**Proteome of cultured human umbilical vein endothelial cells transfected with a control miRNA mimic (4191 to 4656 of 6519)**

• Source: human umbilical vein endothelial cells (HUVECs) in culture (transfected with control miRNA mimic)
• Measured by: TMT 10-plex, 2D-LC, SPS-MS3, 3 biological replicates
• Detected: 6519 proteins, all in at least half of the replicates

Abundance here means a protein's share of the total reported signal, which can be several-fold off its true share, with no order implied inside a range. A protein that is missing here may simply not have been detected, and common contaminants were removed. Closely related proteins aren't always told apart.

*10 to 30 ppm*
• A-kinase anchor protein 1, mitochondrial (AKAP1)
• Ankyrin repeat and SAM domain-containing protein 1A (ANKS1A)
• ADP-ribosylation factor-like protein 6-interacting protein 4 (ARL6IP4)
• Caskin-2 (CASKIN2)
• GDP-fucose protein O-fucosyltransferase 4 (FUT11)
• Histone PARylation factor 1 (HPF1)
• Uncharacterized protein KIAA2013 (KIAA2013)
• Lethal(2) giant larvae protein homolog 1 (LLGL1)
• Nucleolar protein 3 (NOL3)
• Ribosome biogenesis protein NOP53 (NOP53)
• Refilin-A (RFLNA)
• Ribosomal RNA-processing protein 7 homolog A (RRP7A)
• Phosphatidate cytidylyltransferase, mitochondrial (TAMM41)
• Tyrosyl-DNA phosphodiesterase 1 (TDP1)
• Tudor domain-containing protein 7 (TDRD7)
• Trophoblast glycoprotein (TPBG)
• E3 ubiquitin-protein ligase TRIM4 (TRIM4)
• Pantetheinase (VNN1)
• Zinc finger FYVE domain-containing protein 1 (ZFYVE1)

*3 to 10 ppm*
• ATP-binding cassette sub-family C member 6 (ABCC6)
• ATP-binding cassette sub-family D member 1 (ABCD1)
• Putative protein-lysine deacylase ABHD14B (ABHD14B)
• Target of Nesh-SH3 (ABI3BP)
• Aminoacylase-1 (ACY1)
• Adhesion G protein-coupled receptor E5 (ADGRE5)
• Arf-GAP with GTPase, ANK repeat and PH domain-containing protein 3 (AGAP3)
• Arf-GAP domain and FG repeat-containing protein 2 (AGFG2)
• 1-acyl-sn-glycerol-3-phosphate acyltransferase alpha (AGPAT1)
• Adenosylhomocysteinase 3 (AHCYL2)
• Adenylate kinase 4, mitochondrial (AK4)
• AKT-interacting protein (AKTIP)
• Nucleic acid dioxygenase ALKBH1 (ALKBH1)
• Alpha-ketoglutarate-dependent dioxygenase alkB homolog 3 (ALKBH3)
• Alsin (ALS2)
• E3 ubiquitin-protein ligase AMFR (AMFR)
• Anaphase-promoting complex subunit 4 (ANAPC4)
• Anaphase-promoting complex subunit 5 (ANAPC5)
• Ankyrin repeat domain-containing protein 1 (ANKRD1)
• Serine/threonine-protein phosphatase 6 regulatory ankyrin repeat subunit A (ANKRD28)
• Ankyrin repeat domain-containing protein 54 (ANKRD54)
• ARL14 effector protein (ARL14EP)
• Arylsulfatase A (ARSA)
• Arginyl-tRNA--protein transferase 1 (ATE1)
• Serine-protein kinase ATM (ATM)
• Polyamine-transporting ATPase 13A3 (ATP13A3)
• V-type proton ATPase 16 kDa proteolipid subunit c (ATP6V0C)
• Phospholipid-transporting ATPase IC (ATP8B1)
• ATP synthase mitochondrial F1 complex assembly factor 2 (ATPAF2)
• Galactosylgalactosylxylosylprotein 3-beta-glucuronosyltransferase 3 (B3GAT3)
• BAG family molecular chaperone regulator 4 (BAG4)
• BAR/IMD domain-containing adapter protein 2 (BAIAP2)
• Bcl-2 homologous antagonist/killer (BAK1)
• Bcl-2-like protein 12 (BCL2L12)
• BET1 homolog (BET1)
• BET1-like protein (BET1L)
• Bridging integrator 3 (BIN3)
• Biogenesis of lysosome-related organelles complex 1 subunit 1 (BLOC1S1)
• Bcl-2-related ovarian killer protein (BOK)
• Integrator complex assembly factor BRAT1 (BRAT1)
• Bromodomain-containing protein 4 (BRD4)
• TATA-binding protein-associated factor 172 (BTAF1)
• Uncharacterized protein C11orf98 (C11orf98)
• UPF0449 protein C19orf25 (C19orf25)
• Uncharacterized protein C1orf50 (C1orf50)
• Complement C1q tumor necrosis factor-related protein 3 (C1QTNF3)
• C2 domain-containing protein 2 (C2CD2)
• Bombesin receptor-activated protein C6orf89 (C6orf89)
• Voltage-dependent P/Q-type calcium channel subunit alpha-1A (CACNA1A)
• Calcium-binding and coiled-coil domain-containing protein 1 (CALCOCO1)
• Calcium/calmodulin-dependent protein kinase type II subunit gamma (CAMK2G)
• Adenylyl cyclase-associated protein 2 (CAP2)
• Calpain-5 (CAPN5)
• Calpain-7 (CAPN7)
• Coiled-coil domain-containing protein 167 (CCDC167)
• Coiled-coil domain-containing protein 174 (CCDC174)
• Coiled-coil domain-containing protein 85B (CCDC85B)
• Cerebral cavernous malformations 2 protein (CCM2)
• Cyclin-Y-like protein 1 (CCNYL1)
• Programmed cell death 1 ligand 1 (CD274)
• CD5 antigen-like (CD5L)
• Hsp90 co-chaperone Cdc37-like 1 (CDC37L1)
• Pre-mRNA-processing factor 17 (CDC40)
• Threonylcarbamoyladenosine tRNA methylthiotransferase (CDKAL1)
• Cyclin-dependent kinase inhibitor 1 (CDKN1A)
• Cyclin-dependent kinase inhibitor 1B (CDKN1B)
• Cerebellar degeneration-related protein 2-like (CDR2L)
• Chromodomain Y-like protein (CDYL)
• Centrosomal protein of 55 kDa (CEP55)
• Choline/ethanolaminephosphotransferase 1 (CEPT1)
• Cilia- and flagella-associated protein 298 (CFAP298)
• Small ribosomal subunit protein mS37 (CHCHD1)
• Chromodomain-helicase-DNA-binding protein 3 (CHD3)
• Rab proteins geranylgeranyltransferase component A 1 (CHM)
• Inhibitor of nuclear factor kappa-B kinase subunit alpha (CHUK)
• Clusterin (CLU)
• Metal transporter CNNM3 (CNNM3)
• Contactin-associated protein 1 (CNTNAP1)
• Cytochrome c oxidase assembly factor 4 homolog, mitochondrial (COA4)
• Cytochrome c oxidase assembly protein COX19 (COX19)
• Cyclic AMP-responsive element-binding protein 1 (CREB1)
• Very large A-kinase anchor protein (CRYBG3)
• Cystatin-C (CST3)
• Beta-catenin-interacting protein 1 (CTNNBIP1)
• Death-associated protein kinase 1 (DAPK1)
• DDB1- and CUL4-associated factor 17 (DCAF17)
• DDB1- and CUL4-associated factor 7 (DCAF7)
• Dephospho-CoA kinase domain-containing protein (DCAKD)
• Discoidin, CUB and LCCL domain-containing protein 1 (DCBLD1)
• DET1- and DDB1-associated protein 1 (DDA1)
• ATP-dependent DNA helicase DDX31 (DDX31)
• ATP-dependent RNA helicase DDX55 (DDX55)
• Derlin-2 (DERL2)
• Dehydrogenase/reductase SDR family member 7B (DHRS7B)
• 2-oxoadipate dehydrogenase complex component E1 (DHTKD1)
• Disks large homolog 1 (DLG1)
• DNA methyltransferase 1-associated protein 1 (DMAP1)
• Dynein axonemal assembly factor 10 (DNAAF10)
• DnaJ homolog subfamily B member 12 (DNAJB12)
• DnaJ homolog subfamily B member 6 (DNAJB6)
• Protein DPCD (DPCD)
• Diphthamide biosynthesis protein 3 (DPH3)
• Diphthine--ammonia ligase (DPH6)
• Protein Dr1 (DR1)
• tRNA-dihydrouridine(47) synthase [NAD(P)(+)]-like (DUS3L)
• Segment polarity protein dishevelled homolog DVL-2 (DVL2)
• Receptor-binding cancer antigen expressed on SiSo cells (EBAG9)
• Elongation factor 1-alpha 2 (EEF1A2)
• Selenocysteine-specific elongation factor (EEFSEC)
• Protein EFR3 homolog A (EFR3A)
• EH domain-binding protein 1 (EHBP1)
• Histone-lysine N-methyltransferase EHMT1 (EHMT1)
• Eukaryotic translation initiation factor 3 subunit C (EIF3C)
• ELMO domain-containing protein 2 (ELMOD2)
• Elongator complex protein 4 (ELP4)
• Elongator complex protein 5 (ELP5)
• Echinoderm microtubule-associated protein-like 2 (EML2)
• Mitochondrial enolase superfamily member 1 (ENOSF1)
• DNA excision repair protein ERCC-6-like (ERCC6L)
• Glutamate-rich protein 6B (ERICH6B)
• Exosome complex component CSL4 (EXOSC1)
• 40-kDa huntingtin-associated protein (F8A1)
• Protein FAM118B (FAM118B)
• Protein FAM171A1 (FAM171A1)
• Prolyl endopeptidase FAP (FAP)
• Fatty acyl-CoA reductase 1 (FAR1)
• FAST kinase domain-containing protein 2, mitochondrial (FASTKD2)
• F-box only protein 21 (FBXO21)
• F-box only protein 9 (FBXO9)
• F-BAR and double SH3 domains protein 2 (FCHSD2)
• Ferredoxin-2, mitochondrial (FDX2)
• Ferrochelatase, mitochondrial (FECH)
• FERM domain-containing protein 8 (FRMD8)
• Polypeptide N-acetylgalactosaminyltransferase 10 (GALNT10)
• Gigaxonin (GAN)
• Glutamyl-tRNA(Gln) amidotransferase subunit C, mitochondrial (GATC)
• Glutamine amidotransferase-like class 1 domain-containing protein 1 (GATD1)
• GRIP and coiled-coil domain-containing protein 1 (GCC1)
• Hexokinase-4 (GCK)
• Growth/differentiation factor 6 (GDF6)
• Guanine nucleotide-binding protein subunit beta-like protein 1 (GNB1L)
• N-acetylglucosamine-1-phosphotransferase subunits alpha/beta (GNPTAB)
• Glycerol-3-phosphate acyltransferase 3 (GPAT3)
• Glycerol-3-phosphate acyltransferase 4 (GPAT4)
• G patch domain-containing protein 8 (GPATCH8)
• GPN-loop GTPase 1 (GPN1)
• GPN-loop GTPase 3 (GPN3)
• Protein GPR108 (GPR108)
• Glutamate receptor 4 (GRIA4)
• Glutamate receptor ionotropic, NMDA 2C (GRIN2C)
• Eukaryotic peptide chain release factor GTP-binding subunit ERF3B (GSPT2)
• Beta-glucuronidase (GUSB)
• Hyaluronan synthase 3 (HAS3)
• HAUS augmin-like complex subunit 1 (HAUS1)
• HEAT repeat-containing protein 4 (HEATR4)
• HEAT repeat-containing protein 5A (HEATR5A)
• HEAT repeat-containing protein 5B (HEATR5B)
• Protein HEG homolog 1 (HEG1)
• E3 ubiquitin-protein ligase HERC2 (HERC2)
• Huntingtin-interacting protein 1 (HIP1)
• Hepatocyte nuclear factor 1-beta (HNF1B)
• Hippocalcin-like protein 1 (HPCAL1)
• BLOC-2 complex member HPS5 (HPS5)
• BLOC-2 complex member HPS6 (HPS6)
• Heparanase (HPSE)
• Inactive hydroxysteroid dehydrogenase-like protein 1 (HSDL1)
• Putative heat shock protein HSP 90-beta 4 (HSP90AB4P)
• Heat shock-related 70 kDa protein 2 (HSPA2)
• Serine protease HTRA2, mitochondrial (HTRA2)
• Protein-S-isoprenylcysteine O-methyltransferase (ICMT)
• Antiviral innate immune response effector IFIT1 (IFIT1)
• Interferon-induced protein with tetratricopeptide repeats 5 (IFIT5)
• Intraflagellar transport protein 122 homolog (IFT122)
• Intraflagellar transport protein 81 homolog (IFT81)
• Phosphatidylinositide phosphatase SAC2 (INPP5F)
• Integrator complex subunit 2 (INTS2)
• Integrator complex subunit 6 (INTS6)
• Integrator complex subunit 7 (INTS7)
• T-cell immunomodulatory protein (ITFG1)
• KN motif and ankyrin repeat domain-containing protein 3 (KANK3)
• Protein KHNYN (KHNYN)
• Kinesin-like protein KIF15 (KIF15)
• Kinesin-like protein KIF1B (KIF1B)
• Kinesin-like protein KIF3A (KIF3A)
• Kinesin-associated protein 3 (KIFAP3)
• Small kinetochore-associated protein (KNSTRN)
• Protein KRI1 homolog (KRI1)
• Krev interaction trapped protein 1 (KRIT1)
• Kinase suppressor of Ras 1 (KSR1)
• Protein KTI12 homolog (KTI12)
• L-2-hydroxyglutarate dehydrogenase, mitochondrial (L2HGDH)
• Serine/threonine-protein kinase LMTK2 (LMTK2)
• Acyl-CoA:lysophosphatidylglycerol acyltransferase 1 (LPGAT1)
• Leucine-rich repeat-containing protein 46 (LRRC46)
• E3 ubiquitin-protein transferase MAEA (MAEA)
• Protein MANBAL (MANBAL)
• Microtubule-associated protein 1 light chain 3 alpha (MAP1LC3A)
• Dual specificity mitogen-activated protein kinase kinase 4 (MAP2K4)
• Dual specificity mitogen-activated protein kinase kinase 6 (MAP2K6)
• MAP7 domain-containing protein 3 (MAP7D3)
• Mitogen-activated protein kinase 7 (MAPK7)
• Microtubule-associated protein RP/EB family member 3 (MAPRE3)
• Serine/threonine-protein kinase MARK2 (MARK2)
• MAU2 chromatid cohesion factor homolog (MAU2)
• Protein max (MAX)
• Nucleotidyltransferase MB21D2 (MB21D2)
• Muscleblind-like protein 1 (MBNL1)
• Malonyl-CoA-acyl carrier protein transacylase, mitochondrial (MCAT)
• Mediator of DNA damage checkpoint protein 1 (MDC1)
• Chromatin modification-related protein MEAF6 (MEAF6)
• Mediator of RNA polymerase II transcription subunit 16 (MED16)
• Mediator of RNA polymerase II transcription subunit 18 (MED18)
• Mediator of RNA polymerase II transcription subunit 27 (MED27)
• Mediator of RNA polymerase II transcription subunit 28 (MED28)
• Mediator of RNA polymerase II transcription subunit 4 (MED4)
• Mediator of RNA polymerase II transcription subunit 7 (MED7)
• Mediator of RNA polymerase II transcription subunit 8 (MED8)
• Myocyte-specific enhancer factor 2D (MEF2D)
• Menin (MEN1)
• Mesoderm-specific transcript homolog protein (MEST)
• RNA N(6)-adenosine-methyltransferase METTL16 (METTL16)
• E3 ubiquitin-protein ligase MGRN1 (MGRN1)
• Uroporphyrinogen-III synthase (Mgu)
• [F-actin]-monooxygenase MICAL1 (MICAL1)
• MICAL-like protein 2 (MICALL2)
• Mitotic deacetylase-associated SANT domain protein (MIDEAS)
• Ubiquitin carboxyl-terminal hydrolase MINDY-3 (MINDY3)
• Cobalamin trafficking protein CblD (MMADHC)
• Adenylyltransferase and sulfurtransferase MOCS3 (MOCS3)
• Large ribosomal subunit protein mL41 (MRPL41)
• Large ribosomal subunit protein mL52 (MRPL52)
• Large ribosomal subunit protein mL55 (MRPL55)
• Small ribosomal subunit protein uS14m (MRPS14)
• Small ribosomal subunit protein mS40 (MRPS18B)
• Mitochondrial peptide methionine sulfoxide reductase (MSRA)
• NADH-ubiquinone oxidoreductase chain 2 (MT-ND2)
• Metastasis-associated protein MTA3 (MTA3)
• Mitochondrial fission regulator 1-like (MTFR1L)
• Phosphatidylinositol-3-phosphate phosphatase MTMR1 (MTMR1)
• Myotubularin-related protein 10 (MTMR10)
• Mitochondrial transcription rescue factor 1 (MTRES1)
• Methionine synthase reductase (MTRR)
• Mitochondrial ubiquitin ligase activator of NFKB 1 (MUL1)
• E3 ubiquitin-protein ligase MYCBP2 (MYCBP2)
• Myosin-14 (MYH14)
• Unconventional myosin-XVIIIb (MYO18B)
• N-alpha-acetyltransferase 38, NatC auxiliary subunit (NAA38)
• Nucleus accumbens-associated protein 1 (NACC1)
• Alpha-N-acetylglucosaminidase (NAGLU)
• Nibrin (NBN)
• Cytoplasmic protein NCK2 (NCK2)
• NADH dehydrogenase [ubiquinone] 1 alpha subcomplex assembly factor 3 (NDUFAF3)
• NFATC2-interacting protein (NFATC2IP)
• Nuclear factor 1 B-type (NFIB)
• Non-homologous end-joining factor 1 (NHEJ1)
• NHS-like protein 1 (NHSL1)
• Protein Niban 1 (NIBAN1)
• Deaminated glutathione amidase (NIT1)
• Atrial natriuretic peptide receptor 2 (NPR2)
• 5-cytosine rRNA methyltransferase NSUN4 (NSUN4)
• Nucleotide triphosphate diphosphatase NUDT15 (NUDT15)
• Acyl-coenzyme A diphosphatase NUDT19 (NUDT19)
• NTF2-related export protein 1 (NXT1)
• 2'-5'-oligoadenylate synthase 2 (OAS2)
• 2'-5'-oligoadenylate synthase 3 (OAS3)
• Oxysterol-binding protein-related protein 2 (OSBPL2)
• Poly(ADP-ribose) glycohydrolase (PARG)
• Poly(A)-specific ribonuclease PARN (PARN)
• Protein mono-ADP-ribosyltransferase PARP9 (PARP9)
• PAX3- and PAX7-binding protein 1 (PAXBP1)
• Pyruvate carboxylase, mitochondrial (PC)
• Protocadherin-10 (PCDH10)
• Pre-mRNA cleavage complex 2 protein Pcf11 (PCF11)
• Pericentrin (PCNT)
• Phosducin-like protein (PDCL)
• High affinity cAMP-specific and IBMX-insensitive 3',5'-cyclic phosphodiesterase 8B (PDE8B)
• Peroxisomal targeting signal 1 receptor (PEX5)
• Polyhomeotic-like protein 2 (PHC2)
• GPI-anchor transamidase component PIGU (PIGU)
• Phosphatidylinositol 4,5-bisphosphate 3-kinase catalytic subunit alpha isoform (PIK3CA)
• Phosphatidylinositol 5-phosphate 4-kinase type-2 alpha (PIP4K2A)
• Phosphatidylinositol 5-phosphate 4-kinase type-2 gamma (PIP4K2C)
• PITH domain-containing protein 1 (PITHD1)
• cAMP-dependent protein kinase inhibitor gamma (PKIG)
• Tissue-type plasminogen activator (PLAT)
• Phospholipid phosphatase 1 (PLPP1)
• Paraneoplastic antigen Ma1 (PNMA1)
• DNA polymerase beta (POLB)
• DNA-directed RNA polymerase I subunit RPA43 (POLR1F)
• DNA-directed RNA polymerase II subunit RPB9 (POLR2I)
• DNA-directed RNA polymerase III subunit RPC3 (POLR3C)
• DNA-directed RNA polymerase III subunit RPC4 (POLR3D)
• Ribonuclease P protein subunit p29 (POP4)
• Protein phosphatase 1B (PPM1B)
• Serine/threonine-protein phosphatase 2A 56 kDa regulatory subunit alpha isoform (PPP2R5A)
• Guanine nucleotide-exchange factor SEC12 (PREB)
• DNA primase small subunit (PRIM1)
• Pre-mRNA-processing factor 39 (PRPF39)
• Phosphoribosyltransferase domain-containing protein 1 (PRTFDC1)
• Phosphatidylinositol 3,4,5-trisphosphate 3-phosphatase and dual-specificity protein phosphatase PTEN (PTEN)
• Tyrosine-protein phosphatase non-receptor type 9 (PTPN9)
• Receptor-type tyrosine-protein phosphatase alpha (PTPRA)
• Queuosine 5'-phosphate N-glycosylase/hydrolase (QNG1)
• Ran-binding protein 10 (RANBP10)
• Rap guanine nucleotide exchange factor 1 (RAPGEF1)
• Ras association domain-containing protein 2 (RASSF2)
• RNA-binding protein 4 (RBM4)
• RNA-binding protein 45 (RBM45)
• Retinol dehydrogenase 13 (RDH13)
• Replication factor C subunit 1 (RFC1)
• Regulator of G-protein signaling 19 (RGS19)
• Mitochondrial Rho GTPase 1 (RHOT1)
• 2-iminobutanoate/2-iminopropanoate deaminase (RIDA)
• Serine/threonine-protein kinase RIO2 (RIOK2)
• Ribosomal oxygenase 1 (RIOX1)
• Ribosomal oxygenase 2 (RIOX2)
• Regulator of MON1-CCZ1 complex (RMC1)
• Ribonuclease H2 subunit B (RNASEH2B)
• E3 ubiquitin ligase RNF121 (RNF121)
• E3 ubiquitin-protein ligase RNF25 (RNF25)
• E3 ubiquitin-protein ligase RNF31 (RNF31)
• RNA polymerase II-associated protein 1 (RPAP1)
• Ribosome production factor 1 (RPF1)
• Ribose-5-phosphate isomerase (RPIA)
• Ribonuclease P protein subunit p40 (RPP40)
• Ribosomal protein eS27-like (RPS27L)
• Ribosomal protein S6 kinase alpha-4 (RPS6KA4)
• Pseudouridylate synthase RPUSD2 (RPUSD2)
• RWD domain-containing protein 4 (RWDD4)
• Protein Smaug homolog 1 (SAMD4A)
• SR-related and CTD-associated factor 4 (SCAF4)
• Stearoyl-CoA desaturase (SCD)
• Succinate dehydrogenase [ubiquinone] cytochrome b small subunit, mitochondrial (SDHD)
• SEC14-like protein 1 (SEC14L1)
• Plasma protease C1 inhibitor (SERPING1)
• Serpin I2 (SERPINI2)
• Histone-lysine N-methyltransferase SETDB1 (SETDB1)
• Vesicle transport protein SFT2C (SFT2D3)
• Shugoshin 2 (SGO2)
• Tyrosine-protein phosphatase non-receptor type substrate 1 (SIRPA)
• NAD-dependent protein deacylase sirtuin-6 (SIRT6)
• Spindle and kinetochore-associated protein 2 (SKA2)
• Solute carrier family 12 member 7 (SLC12A7)
• Solute carrier family 35 member F2 (SLC35F2)
• Solute carrier family 35 member G2 (SLC35G2)
• Sodium-coupled neutral amino acid symporter 1 (SLC38A1)
• Equilibrative nucleobase transporter 1 (SLC43A3)
• High affinity cationic amino acid transporter 1 (SLC7A1)
• Telomerase-binding protein EST1A (SMG6)
• Sphingomyelin phosphodiesterase 2 (SMPD2)
• Sphingomyelin phosphodiesterase 3 (SMPD3)
• U2 small nuclear ribonucleoprotein B'' (SNRPB2)
• Sorting nexin-15 (SNX15)
• Sorting nexin-18 (SNX18)
• Sorting nexin-29 (SNX29)
• VPS10 domain-containing receptor SorCS2 (SORCS2)
• Cytospin-B (SPECC1)
• Msx2-interacting protein (SPEN)
• Protein spire homolog 1 (SPIRE1)
• Protein spinster homolog 1 (SPNS1)
• Signal peptide peptidase-like 2B (SPPL2B)
• Serine racemase (SRR)
• Serine/arginine-rich splicing factor 2 (SRSF2)
• Sulfiredoxin-1 (SRXN1)
• Alpha-N-acetylgalactosaminide alpha-2,6-sialyltransferase 1 (ST6GALNAC1)
• STARD3 N-terminal-like protein (STARD3NL)
• Signal transducer and activator of transcription 5A (STAT5A)
• Metalloreductase STEAP3 (STEAP3)
• Stromal interaction molecule 2 (STIM2)
• Stimulator of interferon genes protein (STING1)
• Serine/threonine-protein kinase 38-like (STK38L)
• Syntaxin-16 (STX16)
• Sin3 histone deacetylase corepressor complex component SDS3 (SUDS3)
• SURP and G-patch domain-containing protein 2 (SUGP2)
• Sulfite oxidase, mitochondrial (SUOX)
• Pre-mRNA-splicing factor SYF2 (SYF2)
• E3 ubiquitin-protein ligase synoviolin (SYVN1)
• Translational activator of cytochrome c oxidase 1 (TACO1)
• Tubulin-specific chaperone C (TBCC)
• Transcobalamin-2 (TCN2)
• Telomeric repeat-binding factor 2 (TERF2)
• Alpha-globin transcription factor CP2 (TFCP2)
• Transforming growth factor beta-2 proprotein (TGFB2)
• Transforming growth factor-beta receptor-associated protein 1 (TGFBRAP1)
• Thrombospondin type-1 domain-containing protein 4 (THSD4)
• TRAF-interacting protein with FHA domain-containing protein A (TIFA)
• Thymidine kinase, cytosolic (TK1)
• Transmembrane and coiled-coil domain-containing protein 3 (TMCO3)
• Transmembrane protein 131 (TMEM131)
• Transmembrane protein 181 (TMEM181)
• Transmembrane protein 184C (TMEM184C)
• Novel acetylcholine receptor chaperone (TMEM35A)
• Transmembrane protein 41A (TMEM41A)
• Sigma intracellular receptor 2 (TMEM97)
• Tumor necrosis factor receptor superfamily member 12A (TNFRSF12A)
• Tensin-1 (TNS1)
• Tensin-3 (TNS3)
• Trafficking protein particle complex subunit 2 (TRAPPC2)
• Trafficking protein particle complex subunit 6B (TRAPPC6B)
• E3 ubiquitin-protein ligase TRIM38 (TRIM38)
• Tripartite motif-containing protein 59 (TRIM59)
• Tripartite motif-containing protein 75 (TRIM75)
• tRNA (adenine(58)-N(1))-methyltransferase non-catalytic subunit TRM6 (TRMT6)
• tRNA selenocysteine 1-associated protein 1 (TRNAU1AP)
• Hamartin (TSC1)
• Tuberin (TSC2)
• TSC22 domain family protein 3 (TSC22D3)
• Pre-rRNA-processing protein TSR2 homolog (TSR2)
• Tetratricopeptide repeat protein 19, mitochondrial (TTC19)
• Tetratricopeptide repeat protein 5 (TTC5)
• TELO2-interacting protein 1 homolog (TTI1)
• Gamma-tubulin complex component 3 (TUBGCP3)
• Gamma-taxilin (TXLNG)
• Thioredoxin reductase 2, mitochondrial (TXNRD2)
• tRNA wybutosine-synthesizing protein 5 (TYW5)
• Ubiquitin-conjugating enzyme E2 E2 (UBE2E2)
• Ubiquitin/ISG15-conjugating enzyme E2 L6 (UBE2L6)
• UbiA prenyltransferase domain-containing protein 1 (UBIAD1)
• Putative E3 ubiquitin-protein ligase UBR7 (UBR7)
• Uridine-cytidine kinase-like 1 (UCKL1)
• Protein unc-13 homolog B (UNC13B)
• Nucleolar pre-ribosomal-associated protein 1 (URB1)
• Unhealthy ribosome biogenesis protein 2 homolog (URB2)
• Ubiquitin carboxyl-terminal hydrolase 19 (USP19)
• Ubiquitin carboxyl-terminal hydrolase 28 (USP28)
• UV radiation resistance-associated gene protein (UVRAG)
• UDP-glucuronic acid decarboxylase 1 (UXS1)
• Vesicle-associated membrane protein 7 (VAMP7)
• Ventricular zone-expressed PH domain-containing protein homolog 1 (VEPH1)
• Vacuolar ATPase assembly integral membrane protein VMA21 (VMA21)
• Serine/threonine-protein kinase VRK2 (VRK2)
• WASH complex subunit 2C (WASHC2C)
• E3 ubiquitin-protein ligase XIAP (XIAP)
• Xaa-Pro aminopeptidase 3 (XPNPEP3)
• Protein YIPF4 (YIPF4)
• Splicing factor YJU2 (YJU2)
• Zinc finger CCHC domain-containing protein 3 (ZCCHC3)
• AN1-type zinc finger protein 6 (ZFAND6)
• E3 ubiquitin-protein ligase ZFP91 (ZFP91)
• Zinc finger FYVE domain-containing protein 16 (ZFYVE16)
• Zinc finger MYM-type protein 2 (ZMYM2)
• Zinc finger MYM-type protein 4 (ZMYM4)
• MYND-type zinc finger-containing chromatin reader ZMYND8 (ZMYND8)
• Zinc finger protein 382 (ZNF382)
• Zinc finger protein 384 (ZNF384)
• NFX1-type zinc finger-containing protein 1 (ZNFX1)
• Protein zyg-11 homolog B (ZYG11B)